Title: CUL5, Acetyl-CoA acetyltransferase, mitochondrial, Macaca mulatta [A0A1D5QC69]

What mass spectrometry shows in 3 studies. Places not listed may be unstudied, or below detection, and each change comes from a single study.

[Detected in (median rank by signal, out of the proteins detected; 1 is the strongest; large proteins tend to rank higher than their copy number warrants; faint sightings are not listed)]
- entorhinal cortex [#310 of 1300 (1 study)]
- primary visual cortex [#350 of 1200 (1 study)]
- dorsolateral prefrontal cortex [#400 of 1100 (1 study)]
- frontal pole [#1900 of 6000 (1 study)]
- seminal plasma [#1100 of 1600 (1 study)]